# Plasma amino acids and acylcarnitines in lactating Filipino women with low versus adequate vitamin A status

Lactating women from a survey in Samar, Philippines, were grouped by plasma retinol into a low vitamin A group (at or below 0.8 µmol/L) and an adequate group (above 1.05 µmol/L). Their plasma was then compared for polar metabolites measured by targeted HILIC tandem mass spectrometry in positive ion mode. Vitamin A acts through retinoic acid, which regulates genes involved in immunity, growth and lipid metabolism. This is a small cross-sectional comparison, so differences are associations and not effects of vitamin A itself.

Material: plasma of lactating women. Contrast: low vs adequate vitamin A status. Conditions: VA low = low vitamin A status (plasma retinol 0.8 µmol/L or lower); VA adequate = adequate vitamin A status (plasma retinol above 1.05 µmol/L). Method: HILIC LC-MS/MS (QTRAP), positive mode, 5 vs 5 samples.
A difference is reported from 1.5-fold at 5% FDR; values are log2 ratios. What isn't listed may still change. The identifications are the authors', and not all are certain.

Of 59 compounds compared, 1 was higher and 2 lower in “VA low” than in “VA adequate”.

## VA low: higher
Methionine: +0.7, 5/5 agree.

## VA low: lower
Allantoin: -0.9, 5/5 agree; CAR 18:0: -0.8, 5/5 agree.

Few metabolites in this panel of amino acids and carnitines pass the test. Methionine is higher in the low vitamin A group, while stearoylcarnitine and the purine oxidation product allantoin are lower. Because the women were selected only by retinol level, diet and other differences between individuals may contribute.